Metabolites in bone marrow cells of diabetic MKR mice, positive-ion LC-MS

Total bone marrow was flushed from 12-week-old male MKR mice that had received daily intraperitoneal PBS for 14 days. MKR mice, on an FVB background, carry a kinase-dead IGF-1 receptor in skeletal muscle, which makes them insulin resistant and diabetic. Cells were extracted with cold 80% methanol and analysed by untargeted reversed-phase LC-MS in positive ion mode.

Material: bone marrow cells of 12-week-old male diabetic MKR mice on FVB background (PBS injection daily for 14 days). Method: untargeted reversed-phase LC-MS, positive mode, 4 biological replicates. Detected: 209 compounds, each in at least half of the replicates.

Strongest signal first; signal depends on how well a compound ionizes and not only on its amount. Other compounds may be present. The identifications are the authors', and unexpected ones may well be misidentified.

| molecule | found in |
| --- | --- |
| Valine | 4/4 |
| Choline | 4/4 |
| Phosphoric acid | 4/4 |
| Taurine | 4/4 |
| CAR 2:0 | 4/4 |
| Glutamic acid | 4/4 |
| 4-Aminobutyraldehyde | 4/4 |
| Guanidoacetic acid | 4/4 |
| Isoleucine | 4/4 |
| Citrulline | 4/4 |
| Glutathione | 4/4 |
| Carnitine | 4/4 |
| Alanine | 4/4 |
| Ergothioneine | 4/4 |
| Aspartic acid | 4/4 |
| Phosphocholine | 4/4 |
| Nicotinamide | 4/4 |
| Proline | 4/4 |
| Glycerophosphocholine | 4/4 |
| Phosphoethanolamine | 4/4 |
| Betaine | 4/4 |
| Pantoic acid | 4/4 |
| CAR 16:0 | 4/4 |
| Threonine | 4/4 |
| Acetylcholine | 4/4 |
| Creatine | 4/4 |
| Serine | 4/4 |
| CAR 3:0 | 4/4 |
| Methylhistamine | 4/4 |
| Methionine | 4/4 |
| Phenylalanine | 4/4 |
| Asparagine | 4/4 |
| CAR 4:0 | 4/4 |
| Spermine | 4/4 |
| Tyrosine | 4/4 |
| Lysine | 4/4 |
| Ribitol | 4/4 |
| Histidine | 4/4 |
| Hydroxyhydroquinone | 4/4 |
| Hypoxanthine | 4/4 |
| Pyroglutamic acid | 4/4 |
| Hypotaurine | 4/4 |
| Sarcosine | 4/4 |
| LPC 16:0 | 4/4 |
| 3-Hydroxyproline | 4/4 |
| Glutamine | 4/4 |
| 2-Aminoethylphosphonic acid | 4/4 |
| Glycerophosphoethanolamine | 4/4 |
| CAR 18:0 | 4/4 |
| Cer 18:0;O2/17:0 | 4/4 |
| Betaine aldehyde | 4/4 |
| Glycine | 4/4 |
| PE 18:0_18:0 | 4/4 |
| N-Acetylputrescine | 4/4 |
| Arginine | 4/4 |
| Putrescine | 4/4 |
| 2-Methylbutyrylcarnitine | 4/4 |
| CAR 18:1 | 4/4 |
| 2-Pyrrolidinone | 4/4 |
| 2-Aminoadipic acid | 4/4 |
| Pyridoxal | 4/4 |
| Aminoadipic acid | 4/4 |
| Glyceric acid | 4/4 |
| 1,3-Dimethylurea | 4/4 |
| Sulfite | 4/4 |
| N-Acetylaspartic acid | 4/4 |
| AMP | 4/4 |
| Hydroxybutyric acid | 4/4 |
| CAR 8:0 | 4/4 |
| CAR 12:0 | 4/4 |
| Hydroxylysine | 4/4 |
| CAR 18:2 | 4/4 |
| CMP | 4/4 |
| Homocysteic acid | 4/4 |
| N-Carbamoylputrescine | 4/4 |
| CAR 6:0 | 4/4 |
| Cytidine | 4/4 |
| LPC 18:2 | 4/4 |
| IMP | 4/4 |
| Tryptophan | 4/4 |
| Acetylserine | 4/4 |
| Trigonelline | 4/4 |
| Cer 18:1;O2/16:0 | 4/4 |
| N1-Acetylspermidine | 4/4 |
| N-Acetylalanine | 4/4 |
| LPC 18:1 | 4/4 |
| Cytosine | 4/4 |
| N-Acetylglutamic acid | 4/4 |
| cCMP | 4/4 |
| Ornithine | 4/4 |
| Kynuramine | 4/4 |
| Trigonelline amide | 4/4 |
| Glycerol | 4/4 |
| 4-Hydroxypyridine | 4/4 |
| N-Methylurea | 4/4 |
| UDP-N-acetylgalactosamine | 4/4 |
| Arachidonic acid | 4/4 |
| Aspartic acid 4-semialdehyde | 4/4 |
| Methylhistidine | 4/4 |
| Guanine | 4/4 |
| Tyramine | 4/4 |
| Skatole | 4/4 |
| 4-Guanidinobutanamide | 4/4 |
| GMP | 4/4 |
| Glutathione disulfide | 4/4 |
| LPC 20:4 | 4/4 |
| Homoserine | 4/4 |
| Adenosine | 4/4 |
| Methylglutarylcarnitine | 4/4 |
| Methylcytidine | 4/4 |
| Glutamic acid gamma-semialdehyde | 4/4 |
| Anthranilic acid | 4/4 |
| Erythritol | 4/4 |
| ADMA | 4/4 |
| Mevalonic acid | 4/4 |
| Dopamine | 4/4 |
| Succinic acid | 4/4 |
| Ketoleucine | 4/4 |
| Glucose 6-phosphate | 4/4 |
| Urocanic acid | 4/4 |
| 3-Methyl-2-oxovaleric acid | 4/4 |
| Inosine | 4/4 |
| N-Acetylneuraminic acid | 4/4 |
| Arabitol | 4/4 |
| LPS 22:1 | 4/4 |
| Butyric acid | 4/4 |
| Glyceraldehyde 3-phosphate | 4/4 |
| gamma-Butyrolactone | 4/4 |
| Pyridoxamine | 4/4 |
| Cadaverine | 4/4 |
| Diethanolamine | 4/4 |
| UMP | 4/4 |
| Dethiobiotin | 4/4 |
| Selenocysteine | 4/4 |
| CDP-choline | 4/4 |
| N-Acetylserotonin | 4/4 |
| Cysteine-glutathione disulfide | 4/4 |
| Serotonin | 4/4 |
| CDP-ethanolamine | 4/4 |
| N6-Methyllysine | 4/4 |
| N2-Acetylornithine | 4/4 |
| Imidazoleacetic acid | 4/4 |
| Benzoic acid | 4/4 |
| Docosanamide | 4/4 |
| N-Acetylcadaverine | 4/4 |
| Succinic semialdehyde | 4/4 |
| Cer 18:0;O2/13:0 | 4/4 |
| PC 10:0_11:0 | 4/4 |
| Histidinol | 4/4 |
| Thiamine | 4/4 |
| Cystathionine | 4/4 |
| Uric acid | 4/4 |
| DG 17:1_17:1 | 4/4 |
| Allantoic acid | 4/4 |
| Histidinal | 4/4 |
| Phosphorylcholine | 4/4 |
| Thymine | 4/4 |
| 4-Guanidinobutanoic acid | 4/4 |
| N-Acryloylglycine | 4/4 |
| Kynurenic acid | 4/4 |
| Glucose | 4/4 |
| CMP-N-acetylneuraminic acid | 4/4 |
| Formiminoglutamic acid | 4/4 |
| Psychosine | 4/4 |
| delta-Tocopherol | 4/4 |
| Deoxycytidine | 4/4 |
| UDP-galactose | 4/4 |
| PC 16:0_5:1 | 4/4 |
| N-Acetylglutamine | 4/4 |
| Caprylic acid | 4/4 |
| Biotinamide | 4/4 |
| Histamine | 4/4 |
| Xylitol | 4/4 |
| UDP | 4/4 |
| Glucosamine 1-phosphate | 4/4 |
| DG 17:2_18:0 | 4/4 |
| CAR 3:0;DC | 4/4 |
| Glycocholic acid | 4/4 |
| Agmatine | 4/4 |
| Cer 18:0;O2/16:0 | 4/4 |
| PC 10:0_13:0 | 4/4 |
| Isovaleric acid | 4/4 |
| Cholic acid | 4/4 |
| Carnosine | 4/4 |
| 4-Pyridoxic acid | 3/4 |
| Retinoic acid | 4/4 |
| Aminopropanol | 4/4 |
| ADP-ribose | 4/4 |
| Coumaric acid | 4/4 |
| Homovanillic acid | 4/4 |
| Progesterone | 4/4 |
| Pantothenic acid | 4/4 |
| Cysteine | 3/4 |
| Sphinganine | 4/4 |
| Hydroxyglutamic acid | 4/4 |
| Quinic acid | 4/4 |
| NAD+ | 4/4 |
| Arachidonoyl ethanolamide | 4/4 |
| Biotin | 4/4 |
| Testosterone | 4/4 |
| Lauric acid | 4/4 |
| LPE | 4/4 |
| Tryptophol | 4/4 |
| LPS 19:0 | 4/4 |
| LPC 24:0 | 4/4 |
| Phosphoserine | 4/4 |
| Ribose 5-phosphate | 4/4 |
| N-Acetylmethionine | 4/4 |
| Sucrose | 4/4 |

Valine and choline lead the list, followed by phosphate, taurine, acetylcarnitine and glutamate. Glutathione, ergothioneine and several acylcarnitines are also prominent. Ranks mix compound classes that ionize very differently, so they indicate relative signal rather than true abundance.